## Homo sapiens A8K5D5 – cDNA FLJ76832, highly similar to Homo sapiens mitochondrial ribosomal protein L19 (MRPL19), mRNA

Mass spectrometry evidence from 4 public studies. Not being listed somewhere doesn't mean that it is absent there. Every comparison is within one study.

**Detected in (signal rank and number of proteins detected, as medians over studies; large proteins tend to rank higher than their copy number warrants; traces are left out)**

  gingival fibroblasts (Homo sapiens with Human alphaherpesvirus 1)	no. 1800 of 5200 (1 study)
  T24 cells	no. 2400 of 5700 (1 study)
  AML cells	no. 2500 of 5700 (1 study)
  blood platelets	no. 2400 of 4100 (1 study)